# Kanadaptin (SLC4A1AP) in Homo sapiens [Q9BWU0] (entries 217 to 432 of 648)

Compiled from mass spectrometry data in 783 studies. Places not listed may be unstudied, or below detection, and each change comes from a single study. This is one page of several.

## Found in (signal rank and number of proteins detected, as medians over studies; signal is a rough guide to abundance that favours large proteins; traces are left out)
* NCI-H660 cells	rank 3000 of 9500 (1 study)
* hTERT RPE-1 cells	rank 2800 of 7800 (2 studies, 2200 to 3400)
* A431/CCKBR cells	rank 1900 of 3500 (1 study)
* H1299 cells	rank 2700 of 7300 (3 studies, 1600 to 3800)
* ARPE-19 cells	rank 2600 of 6600 (2 studies, 2000 to 3100)
* CD34+ hematopoietic stem/progenitor cells	rank 2600 of 7000 (1 study)
* SW480 and SW620 cells	rank 1900 of 3700 (1 study)
* BT-474 cells	rank 2400 of 5800 (4 studies, 1300 to 3800)
* urothelial cells (Homo sapiens with BK polyomavirus)	rank 2800 of 7500 (1 study)
* Caki-2 cells	rank 1800 of 3300 (1 study)
* SCC61 cells	rank 1800 of 3300 (1 study)
* UM-UC-3 cells	rank 2100 of 4100 (2 studies, 2000 to 2100)
* AsPC-1 cells	rank 2300 of 5300 (2 studies, 1900 to 2800)
* OECM-1 cells	rank 2600 of 6700 (1 study)
* NCI-H1650 cells	rank 1900 of 3300 (1 study)
* MV4-11 cells	rank 2600 of 6700 (5 studies, 1300 to 3400)
* LOUCY cells	rank 1900 of 3600 (1 study)
* PC-3 cells	rank 2700 of 7200 (6 studies, 790 to 4200)
* Caco-2 cells	rank 2300 of 5200 (5 studies, 1900 to 3000)
* lentoid bodies	rank 3000 of 8700 (1 study)
* RCC4 cells	rank 2600 of 6300 (1 study)
* A2780 cells	rank 2500 of 6100 (4 studies, 1000 to 2900)
* BJ-5ta cells	rank 2600 of 6400 (1 study)
* HD-MB03 cells	rank 2100 of 4300 (2 studies, 1900 to 2400)
* CD4+CCR6+ T cells	rank 2300 of 5000 (1 study)
* BT-20 cells	rank 2500 of 6000 (2 studies, 2400 to 2700)
* VCaP cells	rank 2700 of 7100 (1 study)
* astrocytes (Homo sapiens with Severe acute respiratory syndrome coronavirus 2)	rank 2400 of 5600 (1 study)
* CCRF-CEM cells	rank 2000 of 3600 (1 study)
* A549 cells (Homo sapiens with Influenza B virus)	rank 2400 of 5300 (1 study)
* Huh7 cells	rank 2800 of 7500 (8 studies, middle half 2700 to 4100)
* H9 embryonic stem cells	rank 2200 of 4600 (1 study)
* pancreatic cancer cells	rank 2600 of 6300 (3 studies, 2100 to 4400)
* gastric cancer cell lines	rank 2900 of 7500 (1 study)
* ME-1 cells	rank 2500 of 5800 (1 study)
* T-REx-293 cells	rank 2800 of 7100 (2 studies, 2600 to 2900)
* LN-229 cells	rank 1800 of 2900 (1 study)
* induced pluripotent stem cells	rank 2900 of 7800 (12 studies, middle half 2600 to 3700)
* OMM2.5 cells	rank 1900 of 3400 (1 study)
* choroid plexus organoids	rank 2700 of 6300 (1 study)
* Ewing sarcoma cells	rank 2900 of 7300 (1 study)
* T24 cells	rank 2200 of 4400 (4 studies, 520 to 4300)
* DAOY cells	rank 2600 of 5900 (2 studies, 2500 to 2700)
* peripheral blood AML blasts	rank 2500 of 5500 (1 study)
* EA.hy926 cells	rank 3000 of 7900 (2 studies, 2800 to 3200)
* THP-1 cells (Homo sapiens with Semliki Forest virus)	rank 2400 of 4900 (1 study)
* neurons	rank 2600 of 5800 (1 study)
* Panc 10.05 cells	rank 2500 of 5500 (1 study)
* LNCaP cells	rank 2700 of 6300 (5 studies, 2000 to 3700)
* astrocytes	rank 2500 of 5600 (1 study)
* NT2-D1 cells	rank 2400 of 4800 (1 study)
* A375R cells	rank 2600 of 5600 (1 study)
* neural progenitor cells	rank 2900 of 7300 (3 studies, 2500 to 4900)
* MOLT-16 cells	rank 2000 of 3400 (1 study)
* imBMEP-A cells	rank 2000 of 3500 (1 study)
* Caki-1 cells	rank 2000 of 3400 (1 study)
* NCI-H1975 cells	rank 2500 of 5500 (2 studies, 2000 to 3100)
* Huh7 cells (Homo sapiens with SARS coronavirus)	rank 2800 of 6500 (1 study)
* A549-ACE2 cells (Homo sapiens with Severe acute respiratory syndrome-related coronavirus)	rank 2600 of 5700 (1 study)
* RPTEC/TERT1 cells	rank 2200 of 4000 (1 study)
* colon cancer cells	rank 2700 of 6100 (1 study)
* fibroblasts (Homo sapiens with Murine respirovirus)	rank 3000 of 7300 (1 study)
* T cells	rank 2200 of 4000 (5 studies, 1600 to 2600)
* AML cells	rank 2600 of 5800 (4 studies, 2500 to 3600)
* iPSC-derived myoblasts	rank 2600 of 5700 (1 study)
* RD cells (Homo sapiens with Enterovirus A71)	rank 1800 of 2600 (1 study)
* naive T cells	rank 2600 of 5400 (1 study)
* PEER cells	rank 2000 of 3400 (1 study)
* peripheral blood leukemia cells	rank 2600 of 5600 (3 studies, 2400 to 2900)
* ventricular zone	rank 1800 of 2600 (1 study)
* pluripotent stem cells	rank 2600 of 5600 (1 study)
* low-density neutrophils	rank 2000 of 3200 (1 study)
* memory T cells	rank 2600 of 5500 (1 study)
* MCF7 and T47D cells	rank 3000 of 7400 (1 study)
* peripheral blood leukocytes	rank 2300 of 4100 (1 study)
* THP-1 macrophages (Homo sapiens with Vaccinia virus)	rank 3000 of 7200 (1 study)
* A549 cells (Homo sapiens with Severe acute respiratory syndrome coronavirus 2)	rank 2400 of 4500 (3 studies, 1200 to 2500)
* AML blasts	rank 2700 of 5800 (2 studies, 2100 to 3300)
* Calu-3 cells	rank 3100 of 7400 (2 studies, 2300 to 3900)
* Huh7 cells (Homo sapiens with MERS coronavirus)	rank 3000 of 6900 (1 study)
* RD cells	rank 3200 of 7700 (2 studies, 3100 to 3200)
* MO3.13 cells	rank 2000 of 3200 (1 study)
* cardiac organoids	rank 2500 of 5000 (2 studies, 1300 to 3800)
* HepAD38 cells	rank 2400 of 4400 (1 study)
* SK-N-BE(2)-C cells	rank 2500 of 4700 (1 study)
* double-positive cells	rank 2700 of 5800 (1 study)
* neural stem cells	rank 3300 of 8400 (2 studies, 2600 to 4000)
* SiHa cells (Homo sapiens with Human papillomavirus type 16)	rank 2300 of 3900 (1 study)
* CD8+ CAR-T cells	rank 2900 of 6400 (1 study)
* brain microvascular endothelial cells	rank 2600 of 5100 (4 studies, 1300 to 2900)
* Merkel cell carcinoma xenograft tumor (Homo sapiens with Mus musculus)	rank 3800 of 11000 (1 study)
* OCI cells	rank 2000 of 2900 (1 study)
* SH-SY5Y cells	rank 3200 of 7500 (11 studies, middle half 2400 to 3400)
* HMEC-1 cells	rank 2100 of 3300 (1 study)
* melanoma cells	rank 3200 of 7400 (1 study)
* HEK293 Flp-In cells	rank 3400 of 8400 (1 study)
* 143B cells	rank 2500 of 4500 (1 study)
* LS174T cells	rank 2500 of 4700 (2 studies, 1800 to 3300)
* K029A cells	rank 3000 of 6600 (1 study)
* breast	rank 2800 of 5900 (1 study)
* ALL-SIL cells	rank 2100 of 3300 (1 study)
* BE(2)-C cells	rank 2700 of 5400 (2 studies, 2100 to 3300)
* HEK293T cells (Homo sapiens with Severe acute respiratory syndrome coronavirus 2)	rank 2700 of 5200 (1 study)
* induced neurons	rank 3300 of 7600 (3 studies, 680 to 4100)
* HSB-2 cells	rank 2200 of 3300 (1 study)
* ovarian tumor	rank 3400 of 8100 (2 studies, 2900 to 3900)
* HSC-6 cells	rank 2100 of 3200 (1 study)
* medulloblastoma	rank 3300 of 7700 (2 studies, 3200 to 3400)
* H4 neuroglioma cells	rank 2200 of 3500 (1 study)
* activated CD4+ T cells	rank 2200 of 3400 (1 study)
* cerebral organoids	rank 3000 of 6500 (4 studies, 2000 to 4800)
* cortical organoids	rank 2800 of 5500 (2 studies, 2300 to 3200)
* ECRF24 cells	rank 2200 of 3300 (1 study)
* HPAC cells	rank 2900 of 6100 (1 study)
* bone marrow plasma cells	rank 2900 of 5900 (1 study)
* GAMG cells	rank 3200 of 7000 (2 studies, 2000 to 4300)
* JSQ-3 cells	rank 2200 of 3300 (1 study)
* iPS cells	rank 3200 of 7100 (2 studies, 2800 to 3600)
* MEG-01 cells	rank 3200 of 7300 (2 studies, 2000 to 4500)
* medulloblastoma tumor	rank 3400 of 8300 (1 study)
* lung microvascular endothelial cells	rank 2600 of 4600 (1 study)
* MOLM-13 cells	rank 2600 of 4800 (4 studies, 810 to 3100)
* peripheral blood mononuclear cells	rank 3000 of 6100 (4 studies, 1800 to 3500)
* lung	rank 3600 of 8800 (3 studies, 2700 to 4700)
* iPSC-derived retinal pigment epithelium	rank 3300 of 7600 (1 study)
* U251 cells	rank 2800 of 5400 (3 studies, 2400 to 3200)
* SUP-T1 cells	rank 2100 of 3100 (1 study)
* primary hepatocytes	rank 2800 of 5400 (2 studies, 2000 to 3700)
* HUVEC	rank 3100 of 6500 (5 studies, 2400 to 4200)
* pericytes (Homo sapiens with Severe acute respiratory syndrome coronavirus 2)	rank 3100 of 6500 (1 study)
* THP-1 macrophages	rank 2900 of 5500 (5 studies, 1800 to 3700)
* iPSC-derived astrocytes (Homo sapiens with JC polyomavirus)	rank 3400 of 7600 (1 study)
* patient-derived glioblastoma cells	rank 2500 of 4100 (1 study)
* UT-7 cells	rank 3000 of 5900 (1 study)
* colorectal cancer organoids	rank 3100 of 6300 (2 studies, 2800 to 3500)
* aortic endothelial cells	rank 3100 of 6100 (2 studies, 2500 to 3700)
* JHOC-5 cells	rank 3300 of 6900 (2 studies, 3100 to 3400)
* NIH:OVCAR-3 cells	rank 2800 of 4900 (1 study)
* pericytes (Homo sapiens with Human immunodeficiency virus 1 with Severe acute respiratory syndrome coronavirus 2)	rank 3200 of 6500 (1 study)
* liver sinusoidal endothelial cells	rank 3300 of 6800 (1 study)
* Panc-1 cells	rank 3200 of 6600 (5 studies, 3000 to 4400)
* telencephalic organoids	rank 3000 of 5900 (1 study)
* NBL-S cells	rank 2500 of 3900 (1 study)
* IGROV1 cells	rank 2900 of 5200 (1 study)
* SK-MEL-239 cells	rank 2700 of 4700 (1 study)
* MIA PaCa-2 cells	rank 3100 of 6100 (7 studies, 2200 to 3800)
* monocyte-derived mature dendritic cells	rank 2500 of 3800 (1 study)
* cholangiocytes	rank 3500 of 7500 (1 study)
* MCF10A cells	rank 3400 of 7200 (5 studies, 1000 to 4700)
* pelvis	rank 3000 of 5400 (1 study)
* iPSC-derived cardiac cells	rank 3300 of 6800 (1 study)
* brain endothelial cells	rank 3700 of 8500 (1 study)
* vertebra bone marrow	rank 3000 of 5400 (1 study)
* iPSC-derived microglia	rank 3300 of 6700 (2 studies, 2700 to 3900)
* mesangial cells	rank 3300 of 6800 (1 study)
* CD4+ T cells	rank 3600 of 7700 (2 studies, 3400 to 3700)
* AGS cells	rank 3300 of 6500 (2 studies, 3100 to 3500)
* low-grade serous ovarian carcinoma cell lines	rank 3000 of 5500 (1 study)
* LX-2 cells	rank 3500 of 7300 (2 studies, 2800 to 4200)
* MFM223 and MDA-MB-231 cells	rank 3400 of 6900 (1 study)
* CD4+ CAR-T cells	rank 2900 of 5100 (1 study)
* MKL-1 cells (Homo sapiens with Merkel cell polyomavirus)	rank 2600 of 3900 (1 study)
* tumor	rank 3300 of 6200 (1 study)
* Huh1 cells	rank 3200 of 5900 (2 studies, 2500 to 3900)
* HSMM-C3 cells	rank 2700 of 4100 (1 study)
* SK-OV-3 cells	rank 2700 of 4400 (4 studies, 700 to 3400)
* OE33 cells	rank 3100 of 5500 (1 study)
* HEL cells	rank 3100 of 5500 (1 study)
* BT40 cells	rank 2800 of 4600 (1 study)
* WM239A cells	rank 3500 of 7200 (1 study)
* A1847 cells	rank 2800 of 4400 (1 study)
* pericytes	rank 3400 of 6500 (1 study)
* DLD-1 cells	rank 2900 of 4600 (7 studies, 1200 to 3300)
* HFF-1 cells (Homo sapiens with Human betaherpesvirus 5)	rank 3000 of 5100 (1 study)
* pancreatic stellate cells	rank 2700 of 4200 (1 study)
* skin fibroblasts	rank 2900 of 4900 (4 studies, 2600 to 5100)
* WaGa cells (Homo sapiens with Merkel cell polyomavirus)	rank 2700 of 4200 (1 study)
* umbilical vein endothelial cells	rank 3200 of 5900 (3 studies, 1900 to 3500)
* dermal fibroblasts	rank 3300 of 6200 (4 studies, 3200 to 4500)
* cancer-associated fibroblasts	rank 3500 of 6700 (2 studies, 3300 to 3600)
* iPSC-derived midbrain progenitor cells	rank 3500 of 6700 (1 study)
* Burkitt lymphoma tumor	rank 3000 of 4900 (1 study)
* leukemic stem/progenitor cells	rank 3800 of 7800 (1 study)
* metastatic pancreatic ductal adenocarcinoma tumor	rank 3600 of 7000 (1 study)
* valve interstitial cells	rank 3700 of 7600 (1 study)
* endothelial colony forming cells	rank 3900 of 8300 (1 study)
* PSN1 cells	rank 4100 of 8900 (1 study)
* 22Rv1 cells	rank 3300 of 6000 (5 studies, 1900 to 4100)
* A673 cells	rank 3300 of 5900 (2 studies, 2800 to 3900)
* MUTZ-3 cells	rank 2800 of 4200 (1 study)
* LM3 cells	rank 3200 of 5300 (1 study)
* vertebra	rank 3300 of 5700 (1 study)
* Huh7 xenograft tumor (Homo sapiens with Mus musculus)	rank 2900 of 4400 (1 study)
* colorectal tumor	rank 3900 of 8000 (2 studies, 2700 to 5200)
* H460 cells	rank 3500 of 6500 (1 study)
* KM12C cells	rank 3600 of 6800 (1 study)
* trophoblast stem cells	rank 3200 of 5200 (2 studies, 2300 to 4100)
* coronary artery smooth muscle cells	rank 2800 of 4000 (1 study)
* intermediate monocytes	rank 2800 of 4100 (1 study)
* IMR-90 cells	rank 3800 of 7500 (1 study)
* KM12SM cells	rank 3600 of 6700 (1 study)
* monocyte-derived macrophages	rank 3400 of 5700 (6 studies, 2400 to 4300)
* liver endothelial cells	rank 4100 of 8400 (1 study)
* HBEC3-KT cells	rank 3000 of 4600 (1 study)
* kidney endothelial cells	rank 4100 of 8500 (1 study)
* retinal pigment epithelium	rank 3800 of 7100 (1 study)
* pleura	rank 3300 of 5500 (1 study)
* pancreatic islets	rank 3400 of 5800 (2 studies, 3100 to 3800)
* PNT1A cells	rank 3300 of 5300 (1 study)
* HFFF2 cells	rank 3700 of 6700 (1 study)
* ES-2 cells	rank 3100 of 4800 (1 study)
* RH36 cells	rank 2900 of 4300 (1 study)
* mobilized peripheral blood CD34+ cells	rank 4100 of 8300 (1 study)
* microglia	rank 3900 of 7200 (1 study)
* CaOV3 cells	rank 3200 of 5000 (1 study)
* pancreatic tumor	rank 4100 of 8200 (2 studies, 3200 to 5000)